# Rattus norvegicus Epha2 receptor protein-tyrosine kinase

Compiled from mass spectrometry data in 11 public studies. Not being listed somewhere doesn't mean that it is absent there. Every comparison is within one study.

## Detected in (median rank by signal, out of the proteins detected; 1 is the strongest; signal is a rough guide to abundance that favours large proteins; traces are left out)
• Sertoli cells [rank 1000 of 4400 (1 study)]
• cardiomyocytes [rank 2100 of 5500 (1 study)]
• cardiac fibroblasts [rank 1900 of 2800 (1 study)]
• R28 cells [rank 2600 of 4200 (1 study)]
• bone marrow mesenchymal stromal cells [rank 3700 of 7300 (1 study)]
• atrial cardiomyocytes [rank 2900 of 4400 (1 study)]
• heart [rank 4000 of 6700 (1 study)]
• primitive heart tube [rank 5000 of 7100 (1 study)]

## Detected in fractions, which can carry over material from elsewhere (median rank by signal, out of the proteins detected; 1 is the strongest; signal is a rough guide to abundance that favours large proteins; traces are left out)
• L6 myoblasts, membranes [rank 240 of 6200 (1 study)]

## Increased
• angiotumoroid (tumor cells plus microvascular fragments) vs microvascular fragment spheroid, in angiotumoroids of primary rat breast tumor cells co-cultured with adipose-derived microvascular fragments in low-attachment culture vs spheroids of rat adipose-derived microvascular fragments grown in low-attachment culture: 2.5× (n=4)
• 25 Gy irradiation vs non-irradiated control, 3 days after, in heart tissue of adult male Lewis rats: 1.3× (n=3)

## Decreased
• 1 day of differentiation vs undifferentiated myoblasts, in membrane-enriched fraction of rat L6 myoblast cell line differentiated into myotubes: 1.5× (n=3)
• 3 days of differentiation vs undifferentiated myoblasts, in membrane-enriched fraction of rat L6 myoblast cell line differentiated into myotubes: 2.6× (n=3)
• 7-day myotubes vs undifferentiated myoblasts, in membrane-enriched fraction of rat L6 myoblast cell line differentiated into myotubes: 3.8× (n=3)
• 3D spheroid culture vs 2D monolayer culture, in primary cells from DMBA-induced mammary tumours of female Wistar rats, expanded in culture: quantified only in 2D monolayer (n=5)